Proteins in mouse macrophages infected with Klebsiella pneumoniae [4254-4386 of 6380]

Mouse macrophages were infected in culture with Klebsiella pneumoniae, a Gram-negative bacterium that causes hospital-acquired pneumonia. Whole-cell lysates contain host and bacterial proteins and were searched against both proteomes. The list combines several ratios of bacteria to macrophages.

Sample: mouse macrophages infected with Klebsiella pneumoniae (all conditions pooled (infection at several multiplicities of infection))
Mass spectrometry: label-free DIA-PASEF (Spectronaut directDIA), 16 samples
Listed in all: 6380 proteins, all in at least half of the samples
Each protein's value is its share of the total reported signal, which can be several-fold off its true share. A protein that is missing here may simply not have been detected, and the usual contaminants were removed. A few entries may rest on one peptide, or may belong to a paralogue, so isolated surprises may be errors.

{"Symbol": "Zfp738", "Accession": "B8JJX8", "Name": "Zinc finger protein 738", "Matched species": "Mus musculus", "Amount (ppm)": 13, "Found in": "16/16"}
{"Symbol": "Mlf2", "Accession": "Q99KX1", "Name": "Myeloid leukemia factor 2", "Matched species": "Mus musculus", "Amount (ppm)": 13, "Found in": "16/16"}
{"Symbol": "Pnn", "Accession": "O35691", "Name": "Pinin", "Matched species": "Mus musculus", "Amount (ppm)": 13, "Found in": "16/16"}
{"Symbol": "Ypel5", "Accession": "P62700", "Name": "Protein yippee-like 5", "Matched species": "Mus musculus", "Amount (ppm)": 13, "Found in": "16/16"}
{"Symbol": "Chm", "Accession": "Q9QXG2", "Name": "Rab proteins geranylgeranyltransferase component A 1", "Matched species": "Mus musculus", "Amount (ppm)": 13, "Found in": "16/16"}
{"Symbol": "Exog", "Accession": "Q8C163", "Name": "Nuclease EXOG, mitochondrial", "Matched species": "Mus musculus", "Amount (ppm)": 13, "Found in": "16/16"}
{"Symbol": "Crlf3", "Accession": "Q9Z2L7", "Name": "Cytokine receptor-like factor 3", "Matched species": "Mus musculus", "Amount (ppm)": 13, "Found in": "16/16"}
{"Symbol": "Qsox2", "Accession": "Q3TMX7", "Name": "Sulfhydryl oxidase 2", "Matched species": "Mus musculus", "Amount (ppm)": 13, "Found in": "16/16"}
{"Symbol": "Rdh14", "Accession": "Q9ERI6", "Name": "Retinol dehydrogenase 14", "Matched species": "Mus musculus", "Amount (ppm)": 13, "Found in": "16/16"}
{"Symbol": "Sox13", "Accession": "Q04891", "Name": "Transcription factor SOX-13", "Matched species": "Mus musculus", "Amount (ppm)": 13, "Found in": "16/16"}
{"Symbol": "Ca13", "Accession": "Q9D6N1", "Name": "Carbonic anhydrase 13", "Matched species": "Mus musculus", "Amount (ppm)": 13, "Found in": "16/16"}
{"Symbol": "pflB", "Accession": "A6T6Z6", "Name": "Formate acetyltransferase", "Matched species": "Klebsiella pneumoniae", "Amount (ppm)": 13, "Found in": "14/16"}
{"Symbol": "Stard5", "Accession": "Q9EPQ7", "Name": "StAR-related lipid transfer protein 5", "Matched species": "Mus musculus", "Amount (ppm)": 13, "Found in": "16/16"}
{"Symbol": "Alkbh6", "Accession": "Q8K2U2", "Name": "Probable RNA/DNA demethylase ALKBH6", "Matched species": "Mus musculus", "Amount (ppm)": 13, "Found in": "16/16"}
{"Symbol": "Add3", "Accession": "Q9QYB5", "Name": "Gamma-adducin", "Matched species": "Mus musculus", "Amount (ppm)": 13, "Found in": "16/16"}
{"Symbol": "Kdm4a", "Accession": "Q8BW72", "Name": "Lysine-specific demethylase 4A", "Matched species": "Mus musculus", "Amount (ppm)": 13, "Found in": "16/16"}
{"Symbol": "Nme4", "Accession": "A0A494BA70", "Name": "Nucleoside diphosphate kinase", "Matched species": "Mus musculus", "Amount (ppm)": 13, "Found in": "16/16"}
{"Symbol": "Syne3", "Accession": "Q4FZC9", "Name": "Nesprin-3", "Matched species": "Mus musculus", "Amount (ppm)": 13, "Found in": "16/16"}
{"Symbol": "Tbc1d4", "Accession": "Q8BYJ6", "Name": "TBC1 domain family member 4", "Matched species": "Mus musculus", "Amount (ppm)": 13, "Found in": "16/16"}
{"Symbol": "Rnasel", "Accession": "Q05921", "Name": "2-5A-dependent ribonuclease", "Matched species": "Mus musculus", "Amount (ppm)": 13, "Found in": "16/16"}
{"Symbol": "Gas7", "Accession": "B1ATI9", "Name": "Growth arrest-specific protein 7", "Matched species": "Mus musculus", "Amount (ppm)": 13, "Found in": "16/16"}
{"Symbol": "Tor1a", "Accession": "Q9ER39", "Name": "Torsin-1A", "Matched species": "Mus musculus", "Amount (ppm)": 13, "Found in": "16/16"}
{"Symbol": "Tfb1m", "Accession": "Q8JZM0", "Name": "Dimethyladenosine transferase 1, mitochondrial", "Matched species": "Mus musculus", "Amount (ppm)": 13, "Found in": "16/16"}
{"Symbol": "Ep300", "Accession": "B2RWS6", "Name": "Histone acetyltransferase p300", "Matched species": "Mus musculus", "Amount (ppm)": 13, "Found in": "16/16"}
{"Symbol": "Hddc2", "Accession": "Q3SXD3", "Name": "5'-deoxynucleotidase HDDC2", "Matched species": "Mus musculus", "Amount (ppm)": 13, "Found in": "16/16"}
{"Symbol": "Arl6", "Accession": "O88848", "Name": "ADP-ribosylation factor-like protein 6", "Matched species": "Mus musculus", "Amount (ppm)": 13, "Found in": "16/16"}
{"Symbol": "Morf4l2", "Accession": "Q9R0Q4", "Name": "Mortality factor 4-like protein 2", "Matched species": "Mus musculus", "Amount (ppm)": 13, "Found in": "16/16"}
{"Symbol": "Pip4p1", "Accession": "Q3TWL2", "Name": "Type 1 phosphatidylinositol 4,5-bisphosphate 4-phosphatase", "Matched species": "Mus musculus", "Amount (ppm)": 13, "Found in": "16/16"}
{"Symbol": "Nop16", "Accession": "Q9CPT5", "Name": "Nucleolar protein 16", "Matched species": "Mus musculus", "Amount (ppm)": 13, "Found in": "16/16"}
{"Symbol": "Guk1", "Accession": "Q64520", "Name": "Guanylate kinase", "Matched species": "Mus musculus", "Amount (ppm)": 13, "Found in": "15/16"}
{"Symbol": "Fos", "Accession": "P01101", "Name": "Protein c-Fos", "Matched species": "Mus musculus", "Amount (ppm)": 13, "Found in": "16/16"}
{"Symbol": "Brd8", "Accession": "Q8R3B7", "Name": "Bromodomain-containing protein 8", "Matched species": "Mus musculus", "Amount (ppm)": 13, "Found in": "16/16"}
{"Symbol": "Rnf14", "Accession": "Q9JI90", "Name": "E3 ubiquitin-protein ligase RNF14", "Matched species": "Mus musculus", "Amount (ppm)": 13, "Found in": "16/16"}
{"Symbol": "Gtf2h4", "Accession": "O70422", "Name": "General transcription factor IIH subunit 4", "Matched species": "Mus musculus", "Amount (ppm)": 13, "Found in": "16/16"}
{"Symbol": "Med19", "Accession": "Q8C1S0", "Name": "Mediator of RNA polymerase II transcription subunit 19", "Matched species": "Mus musculus", "Amount (ppm)": 13, "Found in": "16/16"}
{"Symbol": "Slc30a5", "Accession": "Q8R4H9", "Name": "Proton-coupled zinc antiporter SLC30A5", "Matched species": "Mus musculus", "Amount (ppm)": 13, "Found in": "16/16"}
{"Symbol": "Paox", "Accession": "Q8C0L6", "Name": "Peroxisomal N(1)-acetyl-spermine/spermidine oxidase", "Matched species": "Mus musculus", "Amount (ppm)": 13, "Found in": "16/16"}
{"Symbol": "Ndufab1", "Accession": "Q9CR21", "Name": "Acyl carrier protein, mitochondrial", "Matched species": "Mus musculus", "Amount (ppm)": 13, "Found in": "16/16"}
{"Symbol": "Rrp8", "Accession": "Q9DB85", "Name": "Ribosomal RNA-processing protein 8", "Matched species": "Mus musculus", "Amount (ppm)": 13, "Found in": "16/16"}
{"Symbol": "Lsm1", "Accession": "Q8VC85", "Name": "U6 snRNA-associated Sm-like protein LSm1", "Matched species": "Mus musculus", "Amount (ppm)": 13, "Found in": "16/16"}
{"Symbol": "Ube2g1", "Accession": "P62254", "Name": "Ubiquitin-conjugating enzyme E2 G1", "Matched species": "Mus musculus", "Amount (ppm)": 13, "Found in": "16/16"}
{"Symbol": "Slc6a6", "Accession": "O35316", "Name": "Sodium- and chloride-dependent taurine transporter", "Matched species": "Mus musculus", "Amount (ppm)": 13, "Found in": "16/16"}
{"Symbol": "Arhgap12", "Accession": "Q8C0D4", "Name": "Rho GTPase-activating protein 12", "Matched species": "Mus musculus", "Amount (ppm)": 13, "Found in": "16/16"}
{"Symbol": "Cirbp", "Accession": "P60824", "Name": "Cold-inducible RNA-binding protein", "Matched species": "Mus musculus", "Amount (ppm)": 13, "Found in": "16/16"}
{"Symbol": "Maged1", "Accession": "Q9QYH6", "Name": "Melanoma-associated antigen D1", "Matched species": "Mus musculus", "Amount (ppm)": 13, "Found in": "16/16"}
{"Symbol": "Sh2b1", "Accession": "Q91ZM2", "Name": "SH2B adapter protein 1", "Matched species": "Mus musculus", "Amount (ppm)": 13, "Found in": "15/16"}
{"Symbol": "Ankrd49", "Accession": "Q8VE42", "Name": "Ankyrin repeat domain-containing protein 49", "Matched species": "Mus musculus", "Amount (ppm)": 13, "Found in": "15/16"}
{"Symbol": "Reps1", "Accession": "O54916", "Name": "RalBP1-associated Eps domain-containing protein 1", "Matched species": "Mus musculus", "Amount (ppm)": 13, "Found in": "16/16"}
{"Symbol": "Polb", "Accession": "Q8K409", "Name": "DNA polymerase beta", "Matched species": "Mus musculus", "Amount (ppm)": 13, "Found in": "16/16"}
{"Symbol": "Ints3", "Accession": "Q7TPD0", "Name": "Integrator complex subunit 3", "Matched species": "Mus musculus", "Amount (ppm)": 13, "Found in": "16/16"}
{"Symbol": "Fech", "Accession": "P22315", "Name": "Ferrochelatase, mitochondrial", "Matched species": "Mus musculus", "Amount (ppm)": 13, "Found in": "16/16"}
{"Symbol": "Pgs1", "Accession": "Q8BHF7", "Name": "CDP-diacylglycerol--glycerol-3-phosphate 3-phosphatidyltransferase, mitochondrial", "Matched species": "Mus musculus", "Amount (ppm)": 13, "Found in": "16/16"}
{"Symbol": "Pms1", "Accession": "Q8K119", "Name": "PMS1 homolog 1, mismatch repair system component", "Matched species": "Mus musculus", "Amount (ppm)": 13, "Found in": "16/16"}
{"Symbol": "Slc7a1", "Accession": "Q09143", "Name": "High affinity cationic amino acid transporter 1", "Matched species": "Mus musculus", "Amount (ppm)": 13, "Found in": "16/16"}
{"Symbol": "Saal1", "Accession": "Q9D2C2", "Name": "Protein SAAL1", "Matched species": "Mus musculus", "Amount (ppm)": 13, "Found in": "16/16"}
{"Symbol": "Slc25a46", "Accession": "Q9CQS4", "Name": "Mitochondrial outer membrane protein SLC25A46", "Matched species": "Mus musculus", "Amount (ppm)": 13, "Found in": "16/16"}
{"Symbol": "Tusc2", "Accession": "Q9WVF8", "Name": "Tumor suppressor candidate 2", "Matched species": "Mus musculus", "Amount (ppm)": 13, "Found in": "14/16"}
{"Symbol": "Jmjd1c", "Accession": "Q69ZK6", "Name": "Probable JmjC domain-containing histone demethylation protein 2C", "Matched species": "Mus musculus", "Amount (ppm)": 13, "Found in": "16/16"}
{"Symbol": "Galnt1", "Accession": "O08912", "Name": "Polypeptide N-acetylgalactosaminyltransferase 1", "Matched species": "Mus musculus", "Amount (ppm)": 13, "Found in": "16/16"}
{"Symbol": "Ppp1r8", "Accession": "Q8R3G1", "Name": "Nuclear inhibitor of protein phosphatase 1", "Matched species": "Mus musculus", "Amount (ppm)": 13, "Found in": "16/16"}
{"Symbol": "Trmt11", "Accession": "Q9CWH5", "Name": "tRNA (guanine(10)-N(2))-methyltransferase TRMT11", "Matched species": "Mus musculus", "Amount (ppm)": 13, "Found in": "16/16"}
{"Symbol": "Fam222b", "Accession": "Q6P539", "Name": "Protein FAM222B", "Matched species": "Mus musculus", "Amount (ppm)": 13, "Found in": "16/16"}
{"Symbol": "Chchd7", "Accession": "Q8K2Q5", "Name": "Coiled-coil-helix-coiled-coil-helix domain-containing protein 7", "Matched species": "Mus musculus", "Amount (ppm)": 13, "Found in": "16/16"}
{"Symbol": "Rad51ap1", "Accession": "Q8C551", "Name": "RAD51-associated protein 1", "Matched species": "Mus musculus", "Amount (ppm)": 13, "Found in": "16/16"}
{"Symbol": "Rxrb", "Accession": "P28704", "Name": "Retinoic acid receptor RXR-beta", "Matched species": "Mus musculus", "Amount (ppm)": 13, "Found in": "16/16"}
{"Symbol": "Osbpl3", "Accession": "Q9DBS9", "Name": "Oxysterol-binding protein-related protein 3", "Matched species": "Mus musculus", "Amount (ppm)": 13, "Found in": "16/16"}
{"Symbol": "Mmp9", "Accession": "P41245", "Name": "Matrix metalloproteinase-9", "Matched species": "Mus musculus", "Amount (ppm)": 13, "Found in": "16/16"}
{"Symbol": "Aldh7a1", "Accession": "Q9DBF1", "Name": "Alpha-aminoadipic semialdehyde dehydrogenase", "Matched species": "Mus musculus", "Amount (ppm)": 13, "Found in": "16/16"}
{"Symbol": "Kif3a", "Accession": "P28741", "Name": "Kinesin-like protein KIF3A", "Matched species": "Mus musculus", "Amount (ppm)": 13, "Found in": "16/16"}
{"Symbol": "Topbp1", "Accession": "Q6ZQF0", "Name": "DNA topoisomerase 2-binding protein 1", "Matched species": "Mus musculus", "Amount (ppm)": 13, "Found in": "16/16"}
{"Symbol": "Ppp1r35", "Accession": "Q9D8C8", "Name": "Protein phosphatase 1 regulatory subunit 35", "Matched species": "Mus musculus", "Amount (ppm)": 13, "Found in": "16/16"}
{"Symbol": "Ect2", "Accession": "Q07139", "Name": "Protein ECT2", "Matched species": "Mus musculus", "Amount (ppm)": 13, "Found in": "16/16"}
{"Symbol": "Slc25a16", "Accession": "Q8C0K5", "Name": "Solute carrier family 25 member 16", "Matched species": "Mus musculus", "Amount (ppm)": 13, "Found in": "16/16"}
{"Symbol": "Klc2", "Accession": "D3YXZ3", "Name": "Kinesin light chain", "Matched species": "Mus musculus", "Amount (ppm)": 13, "Found in": "16/16"}
{"Symbol": "Cdk12", "Accession": "Q14AX6", "Name": "Cyclin-dependent kinase 12", "Matched species": "Mus musculus", "Amount (ppm)": 13, "Found in": "16/16"}
{"Symbol": "Bmp2k", "Accession": "Q91Z96", "Name": "BMP-2-inducible protein kinase", "Matched species": "Mus musculus", "Amount (ppm)": 13, "Found in": "16/16"}
{"Symbol": "Sdf4", "Accession": "Q61112", "Name": "45 kDa calcium-binding protein", "Matched species": "Mus musculus", "Amount (ppm)": 13, "Found in": "16/16"}
{"Symbol": "Tmem177", "Accession": "Q8BPE4", "Name": "Transmembrane protein 177", "Matched species": "Mus musculus", "Amount (ppm)": 13, "Found in": "16/16"}
{"Symbol": "Pkig", "Accession": "O70139", "Name": "cAMP-dependent protein kinase inhibitor gamma", "Matched species": "Mus musculus", "Amount (ppm)": 13, "Found in": "16/16"}
{"Symbol": "Igf1", "Accession": "P05017", "Name": "Insulin-like growth factor 1", "Matched species": "Mus musculus", "Amount (ppm)": 13, "Found in": "16/16"}
{"Symbol": "Cbx1", "Accession": "P83917", "Name": "Chromobox protein homolog 1", "Matched species": "Mus musculus", "Amount (ppm)": 13, "Found in": "16/16"}
{"Symbol": "Mia3", "Accession": "A0A0R4J2D3", "Name": "Transport and Golgi organization protein 1 homolog", "Matched species": "Mus musculus", "Amount (ppm)": 13, "Found in": "16/16"}
{"Symbol": "Cnrip1", "Accession": "Q5M8N0", "Name": "CB1 cannabinoid receptor-interacting protein 1", "Matched species": "Mus musculus", "Amount (ppm)": 13, "Found in": "16/16"}
{"Symbol": "Lpcat4", "Accession": "Q6NVG1", "Name": "Lysophospholipid acyltransferase LPCAT4", "Matched species": "Mus musculus", "Amount (ppm)": 13, "Found in": "16/16"}
{"Symbol": "Tom1l1", "Accession": "Q923U0", "Name": "TOM1-like protein 1", "Matched species": "Mus musculus", "Amount (ppm)": 13, "Found in": "16/16"}
{"Symbol": "Arfgef3", "Accession": "Q3UGY8", "Name": "Brefeldin A-inhibited guanine nucleotide-exchange protein 3", "Matched species": "Mus musculus", "Amount (ppm)": 13, "Found in": "16/16"}
{"Symbol": "Hpdl", "Accession": "Q8K248", "Name": "4-hydroxyphenylpyruvate dioxygenase-like protein", "Matched species": "Mus musculus", "Amount (ppm)": 13, "Found in": "16/16"}
{"Symbol": "Recql4", "Accession": "Q75NR7", "Name": "ATP-dependent DNA helicase Q4", "Matched species": "Mus musculus", "Amount (ppm)": 13, "Found in": "16/16"}
{"Symbol": "Tsc22d4", "Accession": "Q9EQN3", "Name": "TSC22 domain family protein 4", "Matched species": "Mus musculus", "Amount (ppm)": 13, "Found in": "16/16"}
{"Symbol": "Bpnt2", "Accession": "Q80V26", "Name": "Golgi-resident adenosine 3',5'-bisphosphate 3'-phosphatase", "Matched species": "Mus musculus", "Amount (ppm)": 13, "Found in": "16/16"}
{"Symbol": "Esyt2", "Accession": "Q3TZZ7", "Name": "Extended synaptotagmin-2", "Matched species": "Mus musculus", "Amount (ppm)": 13, "Found in": "16/16"}
{"Symbol": "Hjurp", "Accession": "Q6PG16", "Name": "Holliday junction recognition protein", "Matched species": "Mus musculus", "Amount (ppm)": 13, "Found in": "16/16"}
{"Symbol": "Tmem123", "Accession": "Q91Z22", "Name": "Porimin", "Matched species": "Mus musculus", "Amount (ppm)": 13, "Found in": "16/16"}
{"Symbol": "Aldh4a1", "Accession": "Q8CHT0", "Name": "Delta-1-pyrroline-5-carboxylate dehydrogenase, mitochondrial", "Matched species": "Mus musculus", "Amount (ppm)": 13, "Found in": "16/16"}
{"Symbol": "Kif3b", "Accession": "Q61771", "Name": "Kinesin-like protein KIF3B", "Matched species": "Mus musculus", "Amount (ppm)": 13, "Found in": "16/16"}
{"Symbol": "Adprs", "Accession": "Q8CG72", "Name": "ADP-ribosylhydrolase ARH3", "Matched species": "Mus musculus", "Amount (ppm)": 13, "Found in": "16/16"}
{"Symbol": "Rcn1", "Accession": "Q05186", "Name": "Reticulocalbin-1", "Matched species": "Mus musculus", "Amount (ppm)": 13, "Found in": "16/16"}
{"Symbol": "Baz2a", "Accession": "Q91YE5", "Name": "Bromodomain adjacent to zinc finger domain protein 2A", "Matched species": "Mus musculus", "Amount (ppm)": 13, "Found in": "16/16"}
{"Symbol": "Rabep2", "Accession": "Q91WG2", "Name": "Rab GTPase-binding effector protein 2", "Matched species": "Mus musculus", "Amount (ppm)": 13, "Found in": "16/16"}
{"Symbol": "Nfic", "Accession": "P70255", "Name": "Nuclear factor 1 C-type", "Matched species": "Mus musculus", "Amount (ppm)": 13, "Found in": "16/16"}
{"Symbol": "D17h6s53e", "Accession": "Q9Z1R4", "Name": "Uncharacterized protein C6orf47 homolog", "Matched species": "Mus musculus", "Amount (ppm)": 13, "Found in": "16/16"}
{"Symbol": "Ciz1", "Accession": "A2AN61", "Name": "CDKN1A interacting zinc finger protein 1", "Matched species": "Mus musculus", "Amount (ppm)": 13, "Found in": "16/16"}
{"Symbol": "Stxbp1", "Accession": "O08599", "Name": "Syntaxin-binding protein 1", "Matched species": "Mus musculus", "Amount (ppm)": 13, "Found in": "16/16"}
{"Symbol": "Fam3a", "Accession": "Q9D8T0", "Name": "Protein FAM3A", "Matched species": "Mus musculus", "Amount (ppm)": 13, "Found in": "16/16"}
{"Symbol": "Nckap5l", "Accession": "Q6GQX2", "Name": "Nck-associated protein 5-like", "Matched species": "Mus musculus", "Amount (ppm)": 13, "Found in": "16/16"}
{"Symbol": "Tmem135", "Accession": "Q9CYV5", "Name": "Transmembrane protein 135", "Matched species": "Mus musculus", "Amount (ppm)": 13, "Found in": "16/16"}
{"Symbol": "Rnf113a1", "Accession": "Q8R3P8", "Name": "Ring finger protein 113A1", "Matched species": "Mus musculus", "Amount (ppm)": 13, "Found in": "15/16"}
{"Symbol": "Thoc3", "Accession": "Q8VE80", "Name": "THO complex subunit 3", "Matched species": "Mus musculus", "Amount (ppm)": 13, "Found in": "16/16"}
{"Symbol": "Ifi47", "Accession": "Q61635", "Name": "GTP-binding protein", "Matched species": "Mus musculus", "Amount (ppm)": 13, "Found in": "16/16"}
{"Symbol": "R3hdm2", "Accession": "Q80TM6", "Name": "R3H domain-containing protein 2", "Matched species": "Mus musculus", "Amount (ppm)": 13, "Found in": "16/16"}
{"Symbol": "Pole2", "Accession": "O54956", "Name": "DNA polymerase epsilon subunit 2", "Matched species": "Mus musculus", "Amount (ppm)": 13, "Found in": "16/16"}
{"Symbol": "Rptor", "Accession": "Q8K4Q0", "Name": "Regulatory-associated protein of mTOR", "Matched species": "Mus musculus", "Amount (ppm)": 13, "Found in": "16/16"}
{"Symbol": "Rreb1", "Accession": "Q3UH06", "Name": "Ras-responsive element-binding protein 1", "Matched species": "Mus musculus", "Amount (ppm)": 13, "Found in": "16/16"}
{"Symbol": "Mtfr1l", "Accession": "Q9CWE0", "Name": "Mitochondrial fission regulator 1-like", "Matched species": "Mus musculus", "Amount (ppm)": 13, "Found in": "16/16"}
{"Symbol": "Gga3", "Accession": "Q8BMI3", "Name": "ADP-ribosylation factor-binding protein GGA3", "Matched species": "Mus musculus", "Amount (ppm)": 13, "Found in": "16/16"}
{"Symbol": "Marchf5", "Accession": "Q3KNM2", "Name": "E3 ubiquitin-protein ligase MARCHF5", "Matched species": "Mus musculus", "Amount (ppm)": 13, "Found in": "16/16"}
{"Symbol": "Faiml", "Accession": "J3QPY3", "Name": "Fas apoptotic inhibitory molecule 1", "Matched species": "Mus musculus", "Amount (ppm)": 13, "Found in": "14/16"}
{"Symbol": "Ints8", "Accession": "Q80V86", "Name": "Integrator complex subunit 8", "Matched species": "Mus musculus", "Amount (ppm)": 13, "Found in": "16/16"}
{"Symbol": "Setd7", "Accession": "Q8VHL1", "Name": "Histone-lysine N-methyltransferase SETD7", "Matched species": "Mus musculus", "Amount (ppm)": 13, "Found in": "16/16"}
{"Symbol": "Atl2", "Accession": "Q6PA06", "Name": "Atlastin-2", "Matched species": "Mus musculus", "Amount (ppm)": 13, "Found in": "16/16"}
{"Symbol": "Itch", "Accession": "Q8C863", "Name": "E3 ubiquitin-protein ligase Itchy", "Matched species": "Mus musculus", "Amount (ppm)": 13, "Found in": "16/16"}
{"Symbol": "Iqgap3", "Accession": "F8VQ29", "Name": "IQ motif containing GTPase activating protein 3", "Matched species": "Mus musculus", "Amount (ppm)": 13, "Found in": "16/16"}
{"Symbol": "adhE", "Accession": "A6TAK6", "Name": "Aldehyde-alcohol dehydrogenase", "Matched species": "Klebsiella pneumoniae", "Amount (ppm)": 13, "Found in": "16/16"}
{"Symbol": "Minpp1", "Accession": "Q9Z2L6", "Name": "Multiple inositol polyphosphate phosphatase 1", "Matched species": "Mus musculus", "Amount (ppm)": 13, "Found in": "16/16"}
{"Symbol": "Rnaseh2c", "Accession": "Q9CQ18", "Name": "Ribonuclease H2 subunit C", "Matched species": "Mus musculus", "Amount (ppm)": 13, "Found in": "16/16"}
{"Symbol": "Rab23", "Accession": "P35288", "Name": "Ras-related protein Rab-23", "Matched species": "Mus musculus", "Amount (ppm)": 13, "Found in": "16/16"}
{"Symbol": "Znhit2", "Accession": "Q9QY66", "Name": "Zinc finger HIT domain-containing protein 2", "Matched species": "Mus musculus", "Amount (ppm)": 13, "Found in": "16/16"}
{"Symbol": "ompC", "Accession": "A6TBT2", "Name": "Outer membrane pore protein 1b (Ibc)", "Matched species": "Klebsiella pneumoniae", "Amount (ppm)": 13, "Found in": "16/16"}
{"Symbol": "Arf5", "Accession": "P84084", "Name": "ADP-ribosylation factor 5", "Matched species": "Mus musculus", "Amount (ppm)": 13, "Found in": "16/16"}
{"Symbol": "Aftph", "Accession": "Q80WT5", "Name": "Aftiphilin", "Matched species": "Mus musculus", "Amount (ppm)": 13, "Found in": "16/16"}
{"Symbol": "Pnpla2", "Accession": "Q8BJ56", "Name": "Patatin-like phospholipase domain-containing protein 2", "Matched species": "Mus musculus", "Amount (ppm)": 13, "Found in": "16/16"}
{"Symbol": "Thtpa", "Accession": "Q8JZL3", "Name": "Thiamine-triphosphatase", "Matched species": "Mus musculus", "Amount (ppm)": 13, "Found in": "16/16"}
{"Symbol": "Glul", "Accession": "P15105", "Name": "Glutamine synthetase", "Matched species": "Mus musculus", "Amount (ppm)": 13, "Found in": "16/16"}